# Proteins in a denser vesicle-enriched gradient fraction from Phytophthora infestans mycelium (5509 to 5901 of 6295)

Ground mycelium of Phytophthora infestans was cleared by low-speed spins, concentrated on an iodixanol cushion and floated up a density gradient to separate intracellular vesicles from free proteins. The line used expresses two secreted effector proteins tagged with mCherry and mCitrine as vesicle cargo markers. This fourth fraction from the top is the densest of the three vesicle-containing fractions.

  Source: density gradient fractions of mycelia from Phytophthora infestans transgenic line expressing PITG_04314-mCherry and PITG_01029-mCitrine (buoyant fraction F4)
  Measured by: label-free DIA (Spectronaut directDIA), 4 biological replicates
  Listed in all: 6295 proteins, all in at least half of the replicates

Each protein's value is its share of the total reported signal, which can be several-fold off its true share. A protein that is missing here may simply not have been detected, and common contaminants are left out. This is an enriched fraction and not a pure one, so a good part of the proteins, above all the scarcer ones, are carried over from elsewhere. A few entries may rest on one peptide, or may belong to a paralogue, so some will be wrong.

PITG_01053 (Amino Acid-Polyamine-Organocation (APC) Family): 0.66 ppm; PITG_17407 (Poly(A) polymerase beta): 0.66 ppm; PITG_20922 (RXLR effector family protein, putative): 0.66 ppm; PITG_02507 (conserved hypothetical protein): 0.65 ppm; PITG_04759 (CRN domain-containing protein-containing protein): 0.65 ppm; PITG_12863 (cyclin-dependent kinase regulatory subunit): 0.65 ppm; PITG_06818 (conserved hypothetical protein): 0.65 ppm; PITG_12521 (vacuolar protein sorting-associated protein 35, putative): 0.65 ppm; PITG_02793 (conserved hypothetical protein): 0.65 ppm; PITG_13898 (conserved hypothetical protein): 0.65 ppm; PITG_15912 (Glycoside-Pentoside-Hexuronide (GPH):Cation Symporter Family): 0.65 ppm; PITG_11527 (conserved hypothetical protein): 0.65 ppm; PITG_02810 (cell division cycle protein 16): 0.65 ppm; PITG_00689 (Mitochondrial Carrier (MC) Family): 0.64 ppm; PITG_02706: 0.64 ppm; PITG_02652 (conserved hypothetical protein): 0.64 ppm; PITG_03820 (conserved hypothetical protein): 0.64 ppm; PITG_16144 (Crinkler (CRN) family protein): 0.64 ppm.
PITG_16495 (conserved hypothetical protein): 0.64 ppm; PITG_05589 (conserved hypothetical protein): 0.64 ppm; PITG_09953 (guanylate-binding protein, putative): 0.64 ppm; PITG_10903 (probable adenosine deaminase, putative): 0.64 ppm; PITG_04935 (calcineurin-like phosphoesterase, putative): 0.64 ppm; PITG_13398 (tubulin-tyrosine ligase family, putative): 0.64 ppm; PITG_17930 (RNA pseudouridine synthase, putative): 0.63 ppm; PITG_14518 (conserved hypothetical protein): 0.63 ppm; PITG_00990 (conserved hypothetical protein): 0.63 ppm; PITG_03155 (secreted RxLR effector peptide protein, putative): 0.63 ppm; PITG_03569 (conserved hypothetical protein): 0.63 ppm; PITG_15329 (conserved hypothetical protein): 0.63 ppm; PITG_16235 (secreted RxLR effector peptide protein, putative): 0.63 ppm; PITG_16060 (conserved hypothetical protein): 0.62 ppm; PITG_07973 (Voltage-gated Ion Channel (VIC) Superfamily): 0.62 ppm; PITG_17140 (transmembrane protein, putative): 0.62 ppm; PITG_02864 (conserved hypothetical protein): 0.62 ppm; PITG_10983 (conserved hypothetical protein): 0.62 ppm.
PITG_07829 (exosome complex exonuclease RRP43, putative): 0.61 ppm; PITG_09936 (conserved hypothetical protein): 0.61 ppm; PITG_14413 (protein kinase, putative): 0.61 ppm; PITG_05518 (hypothetical protein): 0.61 ppm; PITG_16686 (conserved hypothetical protein): 0.61 ppm; PITG_01252 (conserved hypothetical protein): 0.61 ppm; PITG_00016 (DNA-binding protein, putative): 0.6 ppm; PITG_03369 (conserved hypothetical protein): 0.6 ppm; PITG_12227 (conserved hypothetical protein): 0.6 ppm; PITG_11759 (conserved hypothetical protein): 0.6 ppm; PITG_10898 (conserved hypothetical protein): 0.6 ppm; PITG_15838 (conserved hypothetical protein): 0.6 ppm; PITG_03328 (anaphase-promoting complex subunit, putative): 0.6 ppm; PITG_11184 (conserved hypothetical protein): 0.59 ppm; PITG_15269 (conserved hypothetical protein): 0.59 ppm; PITG_21914 (conserved hypothetical protein): 0.59 ppm; PITG_06204 (conserved hypothetical protein): 0.59 ppm; PITG_16365 (conserved hypothetical protein): 0.59 ppm.
PITG_03236 (conserved hypothetical protein): 0.59 ppm; PITG_10688 (conserved hypothetical protein): 0.59 ppm; PITG_12469 (conserved hypothetical protein): 0.59 ppm; PITG_11877 (conserved hypothetical protein): 0.59 ppm; PITG_15969 (conserved hypothetical protein): 0.59 ppm; PITG_20372 (Amino Acid/Auxin Permease (AAAP) Family): 0.59 ppm; PITG_06863 (ATP-binding Cassette (ABC) Superfamily): 0.59 ppm; PITG_08400 (conserved hypothetical protein): 0.58 ppm; PITG_06438 (conserved hypothetical protein): 0.58 ppm; PITG_01201 (ATP-dependent DNA helicase, putative): 0.58 ppm; PITG_05887 (conserved hypothetical protein): 0.58 ppm; PITG_06517 (conserved hypothetical protein): 0.58 ppm; PITG_18243 (conserved hypothetical protein): 0.57 ppm; PITG_12488 (conserved hypothetical protein): 0.57 ppm; PITG_03374 (conserved hypothetical protein): 0.57 ppm; PITG_08090 (conserved hypothetical protein): 0.57 ppm; PITG_17089 (conserved hypothetical protein): 0.57 ppm; PITG_15039 (secreted RxLR effector peptide protein, putative): 0.57 ppm.
PITG_00269 (conserved hypothetical protein): 0.57 ppm; PITG_15982 (histone-arginine methyltransferase, putative): 0.56 ppm; PITG_14836 (conserved hypothetical protein): 0.56 ppm; PITG_05381 (protein phosphatase 2C, putative): 0.56 ppm; PITG_15365 (conserved hypothetical protein): 0.56 ppm; PITG_00655 (conserved hypothetical protein): 0.56 ppm; PITG_22538 (conserved hypothetical protein): 0.55 ppm; PITG_10239 (myosin heavy chain kinase, putative): 0.55 ppm; PITG_01961 (DCN1-like protein): 0.55 ppm; PITG_14767 (protein phosphatase 2C, putative): 0.55 ppm; PITG_00201 (conserved hypothetical protein): 0.55 ppm; PITG_10331 (conserved hypothetical protein): 0.55 ppm; PITG_04482 (Drug/Metabolite Transporter (DMT) Superfamily): 0.55 ppm; PITG_10313 (conserved hypothetical protein): 0.55 ppm; PITG_09840 (conserved hypothetical protein): 0.55 ppm; PITG_00555 (conserved hypothetical protein): 0.55 ppm; PITG_18250 (conserved hypothetical protein): 0.54 ppm; PITG_15779 (conserved hypothetical protein): 0.54 ppm.
PITG_03547 (conserved hypothetical protein): 0.54 ppm; PITG_01173 (palmitoyltransferase, putative): 0.54 ppm; PITG_08812 (conserved hypothetical protein): 0.54 ppm; PITG_09920 (conserved hypothetical protein): 0.54 ppm; PITG_15309 (DNA mismatch repair protein mutS, putative): 0.54 ppm; PITG_06760 (conserved hypothetical protein): 0.54 ppm; PITG_03011 (F-box protein, putative): 0.54 ppm; PITG_07118 (conserved hypothetical protein): 0.54 ppm; PITG_10040 (conserved hypothetical protein): 0.54 ppm; PITG_10288 (conserved hypothetical protein): 0.53 ppm; PITG_14724 (hypothetical protein): 0.53 ppm; PITG_13421 (tripeptidyl-peptidase, putative): 0.53 ppm; PITG_01962 (conserved hypothetical protein): 0.53 ppm; PITG_02372 (conserved hypothetical protein): 0.53 ppm; PITG_09989 (conserved hypothetical protein): 0.53 ppm; PITG_11123 (peptidyl-prolyl cis-trans isomerase NIMA-interacting 1): 0.52 ppm; PITG_22715 (serine/threonine protein kinase): 0.52 ppm; PITG_07855 (Drug/Metabolite Transporter (DMT) Superfamily): 0.52 ppm.
PITG_07852 (conserved hypothetical protein): 0.52 ppm; PITG_17746 (conserved hypothetical protein): 0.52 ppm; PITG_21313 (glucokinase, putative): 0.52 ppm; PITG_11444 (conserved hypothetical protein): 0.51 ppm; PITG_03973 (conserved hypothetical protein): 0.51 ppm; PITG_02540 (integrator complex subunit, putative): 0.51 ppm; PITG_17766 (Amino Acid/Auxin Permease (AAAP) Family): 0.51 ppm; PITG_03576 (RNA (guanine-9-)-methyltransferase domain-containing protein, putative): 0.51 ppm; PITG_16205 (conserved hypothetical protein): 0.51 ppm; PITG_08442 (conserved hypothetical protein): 0.51 ppm; PITG_16316 (conserved hypothetical protein): 0.5 ppm; PITG_09277 (conserved hypothetical protein): 0.5 ppm; PITG_12357 (gastricsin, putative): 0.5 ppm; PITG_15920 (conserved hypothetical protein): 0.5 ppm; PITG_17728 (conserved hypothetical protein): 0.5 ppm; PITG_15857 (conserved hypothetical protein): 0.5 ppm; PITG_04289 (ATP-binding Cassette (ABC) Superfamily): 0.5 ppm; PITG_07326 (conserved hypothetical protein): 0.5 ppm.
PITG_03965 (transmembrane protein, putative): 0.5 ppm; PITG_09435 (conserved hypothetical protein): 0.5 ppm; PITG_16665 (isopentenyl pyrophosphate:dimethyllallyl pyrophosphate isomerase, putative): 0.49 ppm; PITG_19558 (conserved hypothetical protein): 0.49 ppm; PITG_00394 (serine protease family S33, putative): 0.49 ppm; PITG_09851 (metalloprotease family M12A, putative): 0.49 ppm; PITG_03397 (conserved hypothetical protein): 0.49 ppm; PITG_21054 (conserved hypothetical protein): 0.49 ppm; PITG_03521 (conserved hypothetical protein): 0.49 ppm; PITG_02464 (conserved hypothetical protein): 0.48 ppm; PITG_09584 (hypothetical protein): 0.48 ppm; PITG_06988 (transmembrane protein, putative): 0.48 ppm; PITG_03959 (conserved hypothetical protein): 0.48 ppm; PITG_19607 (histone arginine demethylase, putative): 0.48 ppm; PITG_18071 (conserved hypothetical protein): 0.48 ppm; PITG_01476 (conserved hypothetical protein): 0.47 ppm; PITG_17265 (conserved hypothetical protein): 0.47 ppm; PITG_05478 (conserved hypothetical protein): 0.47 ppm.
PITG_07250 (conserved hypothetical protein): 0.47 ppm; PITG_09386 (aquaporin, putative): 0.47 ppm; PITG_00162 (protein kinase): 0.47 ppm; PITG_01115 (conserved hypothetical protein): 0.47 ppm; PITG_04880 (Equilibrative Nucleoside Transporter (ENT) Family): 0.47 ppm; PITG_08679 (oxidoreductase family, putative): 0.47 ppm; PITG_14605 (conserved hypothetical protein): 0.47 ppm; PITG_01504 (protein phosphatase PP2A regulatory subunit B): 0.46 ppm; PITG_11186 (conserved hypothetical protein): 0.46 ppm; PITG_17109 (CCAAT-binding transcription factor, putative): 0.46 ppm; PITG_16299 (conserved hypothetical protein): 0.46 ppm; PITG_09467 (pectin lyase, putative): 0.46 ppm; PITG_12537 (autophagy-related protein 7): 0.46 ppm; PITG_03043 (hypothetical protein): 0.46 ppm; PITG_06947 (trimethylguanosine synthase): 0.45 ppm; PITG_01266 (glycoside hydrolase, putative): 0.45 ppm; PITG_03120 (M96 mating-specific protein family): 0.45 ppm; PITG_06129 (conserved hypothetical protein): 0.45 ppm.
PITG_01002 (protein kinase, putative): 0.45 ppm; PITG_16794 (Di-N-acetylchitobiase, putative): 0.45 ppm; PITG_03396 (conserved hypothetical protein): 0.45 ppm; PITG_09555 (ubiquitin-ribosomal fusion protein, putative): 0.45 ppm; PITG_09664 (protein kinase, putative): 0.45 ppm; PITG_15962 (conserved hypothetical protein): 0.45 ppm; PITG_16525 (SpoU rRNA Methylase family): 0.45 ppm; PITG_06963 (cyclin-Y-like protein): 0.45 ppm; PITG_22924 (conserved hypothetical protein): 0.44 ppm; PITG_15006 (ATP-binding Cassette (ABC) Superfamily): 0.44 ppm; PITG_03405 (conserved hypothetical protein): 0.44 ppm; PITG_09377 (ER degradation-enhancing alpha-mannosidase-like protein): 0.44 ppm; PITG_13896 (conserved hypothetical protein): 0.44 ppm; PITG_17724 (conserved hypothetical protein): 0.44 ppm; PITG_11273 (ubiquitin-specific protease, putative): 0.44 ppm; PITG_15119 (Multidrug/Oligosaccharidyl-lipid/Polysaccharide (MOP) Flippase Superfamily): 0.44 ppm; PITG_06152 (conserved hypothetical protein): 0.44 ppm; PITG_05696 (NAD-dependent glycerol-3-phosphate dehydrogenase): 0.43 ppm.
PITG_03064 (kinesin-like protein): 0.43 ppm; PITG_07964 (conserved hypothetical protein): 0.43 ppm; PITG_20194 (protein mago nashi): 0.43 ppm; PITG_08198 (conserved hypothetical protein): 0.43 ppm; PITG_01641 (serine protease family S54, putative): 0.43 ppm; PITG_08381 (conserved hypothetical protein): 0.43 ppm; PITG_19712 (conserved hypothetical protein): 0.43 ppm; PITG_04511 (conserved hypothetical protein): 0.42 ppm; PITG_21929 (conserved hypothetical protein): 0.42 ppm; PITG_16465 (conserved hypothetical protein): 0.42 ppm; PITG_00424 (conserved hypothetical protein): 0.42 ppm; PITG_16228 (conserved hypothetical protein): 0.42 ppm; PITG_05804 (conserved hypothetical protein): 0.42 ppm; PITG_18633 (tRNA pseudouridine synthase B, putative): 0.42 ppm; PITG_16314 (vacuolar protein sorting-associated protein 53): 0.42 ppm; PITG_06491 (transient receptor potential Ca2 channel (TRP-CC) family protein): 0.42 ppm; PITG_16669 (transcription factor IIIB, putative): 0.42 ppm; PITG_17494 (protein kinase): 0.41 ppm.
PITG_02409 (Folate-Biopterin Transporter (FBT) Family): 0.41 ppm; PITG_20797 (tubulin-specific chaperone B, putative): 0.41 ppm; PITG_00710 (isoamyl acetate-hydrolyzing esterase, putative): 0.41 ppm; PITG_10002 (conserved hypothetical protein): 0.41 ppm; PITG_01743 (conserved hypothetical protein): 0.41 ppm; PITG_07845 (glycylpeptide N-tetradecanoyltransferase 2): 0.41 ppm; PITG_00463 (conserved hypothetical protein): 0.41 ppm; PITG_13147 (anaphase-promoting complex subunit 5, putative): 0.41 ppm; PITG_13632 (conserved hypothetical protein): 0.41 ppm; PITG_00025 (conserved hypothetical protein): 0.41 ppm; PITG_05595 (conserved hypothetical protein): 0.4 ppm; PITG_10815 (conserved hypothetical protein): 0.4 ppm; PITG_02485 (conserved hypothetical protein): 0.4 ppm; PITG_02665 (animal inward rectifier K channel (IRK-C) family protein): 0.4 ppm; PITG_20208 (conserved hypothetical protein): 0.4 ppm; PITG_14239 (Poly(A) polymerase, putative): 0.4 ppm; PITG_11234 (conserved hypothetical protein): 0.4 ppm; PITG_15097 (conserved hypothetical protein): 0.39 ppm.
PITG_11022 (hypothetical protein): 0.39 ppm; PITG_19970 (conserved hypothetical protein): 0.39 ppm; PITG_05323 (conserved hypothetical protein): 0.39 ppm; PITG_07338 (conserved hypothetical protein): 0.39 ppm; PITG_20266 (proteasome assembly chaperone, putative): 0.39 ppm; PITG_02677 (DEAD/DEAH box RNA helicase, putative): 0.39 ppm; PITG_12914 (inositol polyphosphate 5-phosphatase, putative): 0.39 ppm; PITG_21114 (conserved hypothetical protein): 0.39 ppm; PITG_11472 (Intraflagellar Transport Protein 72/74): 0.38 ppm; PITG_04857 (impact-like protein): 0.38 ppm; PITG_08190 (beta-secretase, putative): 0.38 ppm; PITG_06946 (conserved hypothetical protein): 0.38 ppm; PITG_11981 (conserved hypothetical protein): 0.38 ppm; PITG_13712 (conserved hypothetical protein): 0.38 ppm; PITG_07698 (conserved hypothetical protein): 0.38 ppm; PITG_07204 (conserved hypothetical protein): 0.38 ppm; PITG_03947 (conserved hypothetical protein): 0.38 ppm; PITG_05826 (conserved hypothetical protein): 0.38 ppm.
PITG_16556 (elongation factor Tu GTP-binding domain-containing protein, putative): 0.38 ppm; PITG_16209 (conserved hypothetical protein): 0.38 ppm; PITG_05376 (mitogen-activated protein kinase organizer, putative): 0.38 ppm; PITG_04549 (Ferroportin (FP) Family): 0.38 ppm; PITG_01617 (conserved hypothetical protein): 0.38 ppm; PITG_09003 (glycoside hydrolase, putative): 0.38 ppm; PITG_09522 (conserved hypothetical protein): 0.37 ppm; PITG_18892 (conserved hypothetical protein): 0.37 ppm; PITG_12237 (hypothetical protein): 0.37 ppm; PITG_17588 (histidine acid phosphatase, putative): 0.37 ppm; PITG_03199 (ubiquitin-conjugating enzyme E2, putative): 0.37 ppm; PITG_19036 (serine/threonine-protein phosphatase ppe1): 0.37 ppm; PITG_02136 (glutamine amidotransferase subunit pdxT, putative): 0.37 ppm; PITG_01411 (elongation of very long chain fatty acids protein, putative): 0.37 ppm; PITG_18188 (tetrapyrrole (Corrin/Porphyrin) Methylase, putative): 0.37 ppm; PITG_06930 (FtsJ methyltransferase domain-containing protein, putative): 0.37 ppm; PITG_13624 (conserved hypothetical protein): 0.37 ppm; PITG_13893 (conserved hypothetical protein): 0.37 ppm.
PITG_12050 (queuine tRNA-ribosyltransferase): 0.37 ppm; PITG_21842 (conserved hypothetical protein): 0.36 ppm; PITG_04874 (carbohydrate esterase, putative): 0.36 ppm; PITG_08083 (conserved hypothetical protein): 0.36 ppm; PITG_00031 (conserved hypothetical protein): 0.36 ppm; PITG_01800 (conserved hypothetical protein): 0.36 ppm; PITG_12500 (conserved hypothetical protein): 0.36 ppm; PITG_13548 (conserved hypothetical protein): 0.36 ppm; PITG_20634 (conserved hypothetical protein): 0.36 ppm; PITG_11698 (conserved hypothetical protein): 0.36 ppm; PITG_20284 (hypothetical protein): 0.36 ppm; PITG_17021 (conserved hypothetical protein): 0.36 ppm; PITG_01813 (tRNA (guanine-N(7)-)-methyltransferase, putative): 0.36 ppm; PITG_22103 (triosephosphate isomerase/glyceraldehyde-3-phosphate dehydrogenase, putative): 0.36 ppm; PITG_05218 (ATP-binding Cassette (ABC) Superfamily): 0.36 ppm; PITG_16335 (conserved hypothetical protein): 0.35 ppm; PITG_12358 (conserved hypothetical protein): 0.35 ppm; PITG_02863 (conserved hypothetical protein): 0.35 ppm.
PITG_18867 (tRNA-dihydrouridine synthase, putative): 0.35 ppm; PITG_03031 (conserved hypothetical protein): 0.35 ppm; PITG_07312 (TATA-box-binding protein): 0.35 ppm; PITG_09748 (CUG-BP- and ETR-3-like factor, putative): 0.34 ppm; PITG_13920 (phosphatidylinositol kinase (PIK-D)): 0.34 ppm; PITG_00851 (conserved hypothetical protein): 0.34 ppm; PITG_01655 (conserved hypothetical protein): 0.34 ppm; PITG_12877 (DNA-directed RNA polymerase I, II, and III subunit RPABC2, putative): 0.34 ppm; PITG_02221 (thymidylate kinase): 0.34 ppm; PITG_03950 (conserved hypothetical protein): 0.34 ppm; PITG_04227 (conserved hypothetical protein): 0.34 ppm; PITG_00528 (conserved hypothetical protein): 0.34 ppm; PITG_18183 (maltose O-acetyltransferase): 0.34 ppm; PITG_05634 (hypothetical protein): 0.34 ppm; PITG_05909 (conserved hypothetical protein): 0.34 ppm; PITG_00339 (conserved hypothetical protein): 0.34 ppm; PITG_17956 (croquemort mating protein M82): 0.34 ppm; PITG_19037 (chromatin structure-remodeling complex subunit snf21-like protein): 0.34 ppm.
PITG_03499 (phosphopantothenoylcysteine decarboxylase, putative): 0.34 ppm; PITG_22328 (conserved hypothetical protein): 0.33 ppm; PITG_17080 (Ca2 :Cation Antiporter (CaCA) Family): 0.33 ppm; PITG_03005 (conserved hypothetical protein): 0.33 ppm; PITG_00292 (hypothetical protein): 0.33 ppm; PITG_02067 (pre-mRNA-splicing factor cwc2, putative): 0.33 ppm; PITG_15839 (conserved hypothetical protein): 0.33 ppm; PITG_04947 (conserved hypothetical protein): 0.33 ppm; PITG_03223 (conserved hypothetical protein): 0.33 ppm; PITG_07199 (conserved hypothetical protein): 0.33 ppm; PITG_16871 (conserved hypothetical protein): 0.33 ppm; PITG_15191 (conserved hypothetical protein): 0.33 ppm; PITG_22681 (protease inhibitor Epi1): 0.33 ppm; PITG_14702 (conserved hypothetical protein): 0.33 ppm; PITG_04940 (DNA replication licensing factor MCM9): 0.32 ppm; PITG_14465 (conserved hypothetical protein): 0.32 ppm; PITG_07775 (splicing factor 3B subunit, putative): 0.32 ppm; PITG_16928 (conserved hypothetical protein): 0.32 ppm.
PITG_19184 (ER lumen protein retaining receptor): 0.32 ppm; PITG_06672 (P-type ATPase (P-ATPase) Superfamily): 0.32 ppm; PITG_17009 (selenocysteine-specific elongation factor, putative): 0.32 ppm; PITG_17073 (conserved hypothetical protein): 0.32 ppm; PITG_18270 (conserved hypothetical protein): 0.32 ppm; PITG_14748 (conserved hypothetical protein): 0.32 ppm; PITG_05278 (conserved hypothetical protein): 0.32 ppm; PITG_17439 (Ca2 :Cation Antiporter (CaCA) Family): 0.32 ppm; PITG_11802 (conserved hypothetical protein): 0.32 ppm; PITG_19373 (Crinkler (CRN) family protein): 0.31 ppm; PITG_13486 (dTDP-D-glucose 4,6-dehydratase, putative): 0.31 ppm; PITG_12764 (ubiquitin-specific protease, putative): 0.31 ppm; PITG_11944 (conserved hypothetical protein): 0.31 ppm; PITG_04181 (conserved hypothetical protein): 0.31 ppm; PITG_10290 (alcohol dehydrogenase, putative): 0.31 ppm; PITG_11822 (conserved hypothetical protein): 0.31 ppm; PITG_05175 (conserved hypothetical protein): 0.31 ppm; PITG_00421 (conserved hypothetical protein): 0.31 ppm.
PITG_18277 (conserved hypothetical protein): 0.31 ppm; PITG_01989 (hypothetical protein): 0.31 ppm; PITG_18442 (conserved hypothetical protein): 0.31 ppm; PITG_03838 (conserved hypothetical protein): 0.3 ppm; PITG_15978 (conserved hypothetical protein): 0.3 ppm; PITG_06682 (conserved hypothetical protein): 0.3 ppm; PITG_04942 (conserved hypothetical protein): 0.3 ppm; PITG_17601 (conserved hypothetical protein): 0.3 ppm; PITG_17996 (conserved hypothetical protein): 0.3 ppm; PITG_06877 (conserved hypothetical protein): 0.3 ppm; PITG_00273 (N-acetylated-alpha-linked acidic dipeptidase-like protein): 0.3 ppm; PITG_04059 (conserved hypothetical protein): 0.3 ppm; PITG_23035 (secreted RxLR effector peptide protein, putative): 0.3 ppm; PITG_07830 (protein kinase): 0.3 ppm; PITG_03621 (conserved hypothetical protein): 0.29 ppm; PITG_01188 (aspartate aminotransferase, putative): 0.29 ppm; PITG_14276 (conserved hypothetical protein): 0.29 ppm; PITG_12238 (hypothetical protein): 0.29 ppm.
PITG_03372 (conserved hypothetical protein): 0.29 ppm; PITG_15603 (conserved hypothetical protein): 0.29 ppm; PITG_16687 (conserved hypothetical protein): 0.29 ppm; PITG_10864 (conserved hypothetical protein): 0.28 ppm; PITG_00281 (Major Facilitator Superfamily (MFS)): 0.28 ppm; PITG_02071 (protein kinase, putative): 0.28 ppm; PITG_04725 (conserved hypothetical protein): 0.28 ppm; PITG_06402 (formin-homology 2 domain-containing protein): 0.28 ppm; PITG_22552 (hypothetical protein): 0.28 ppm; PITG_01262 (protein kinase, putative): 0.27 ppm; PITG_01152 (conserved hypothetical protein): 0.27 ppm; PITG_15656 (conserved hypothetical protein): 0.27 ppm; PITG_16071 (prenyltransferase-like protein, putative): 0.27 ppm; PITG_19182 (DNA cross-link repair protein, putative): 0.27 ppm; PITG_14178 (conserved hypothetical protein): 0.27 ppm; PITG_09261 (Equilibrative Nucleoside Transporter (ENT) Family): 0.27 ppm; PITG_00484 (conserved hypothetical protein): 0.27 ppm; PITG_17348 (myosin-like protein): 0.27 ppm.
PITG_00232 (conserved hypothetical protein): 0.27 ppm; PITG_13093 (secreted RxLR effector peptide protein, putative): 0.26 ppm; PITG_06923 (conserved hypothetical protein): 0.26 ppm; PITG_03587 (Mitochondrial Protein Translocase (MPT) Family): 0.26 ppm; PITG_03612 (G-protein alpha subunit 1): 0.26 ppm; PITG_07962 (histone arginine demethylase, putative): 0.26 ppm; PITG_06656 (conserved hypothetical protein): 0.26 ppm; PITG_14606 (conserved hypothetical protein): 0.26 ppm; PITG_14309 (Crinkler (CRN) family protein): 0.26 ppm; PITG_18800 (conserved hypothetical protein): 0.26 ppm; PITG_22171 (kazal-type serine protease inhibitor, putative): 0.26 ppm; PITG_20293 (hypothetical protein): 0.26 ppm; PITG_09280 (bZIP transcription factor, putative): 0.26 ppm; PITG_12989 (glutathione S-transferase theta, putative): 0.26 ppm; PITG_16115 (conserved hypothetical protein): 0.26 ppm; PITG_13077 (geranylgeranyl pyrophosphate synthetase): 0.26 ppm; PITG_21350 (conserved hypothetical protein): 0.25 ppm; PITG_21724 (conserved hypothetical protein): 0.25 ppm.
PITG_17740 (conserved hypothetical protein): 0.25 ppm; PITG_03603 (conserved hypothetical protein): 0.25 ppm; PITG_14611 (conserved hypothetical protein): 0.25 ppm; PITG_17719 (iron-sulfur cluster assembly protein, putative): 0.25 ppm; PITG_15534 (conserved hypothetical protein): 0.25 ppm; PITG_02849 (conserved hypothetical protein): 0.25 ppm; PITG_02190 (conserved hypothetical protein): 0.25 ppm; PITG_07902 (chromodomain protein, putative): 0.25 ppm; PITG_00714 (ankyrin-like protein): 0.24 ppm; PITG_01441 (conserved hypothetical protein): 0.24 ppm; PITG_03233 (conserved hypothetical protein): 0.24 ppm; PITG_10835 (secreted RxLR effector peptide protein, putative): 0.24 ppm; PITG_15473 (conserved hypothetical protein): 0.24 ppm; PITG_19016 (conserved hypothetical protein): 0.24 ppm; PITG_17168 (conserved hypothetical protein): 0.24 ppm.